Leishmania donovani LDBPK_350640 (Beta-fructofuranosidase-like protein)

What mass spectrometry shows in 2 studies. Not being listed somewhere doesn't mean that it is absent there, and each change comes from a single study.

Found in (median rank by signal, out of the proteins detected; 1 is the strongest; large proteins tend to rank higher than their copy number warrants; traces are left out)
cultured cells  no. 3600 of 5600 (1 study)

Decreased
Leishmania donovani ornithine decarboxylase deletion (del-odc) promastigotes; 24 h putrescine starvation vs putrescine-supplemented 0 h: 1.6x (n=3)
Leishmania donovani ornithine decarboxylase deletion (del-odc) promastigotes; 48 h putrescine starvation vs putrescine-supplemented 0 h: 1.9x (n=3)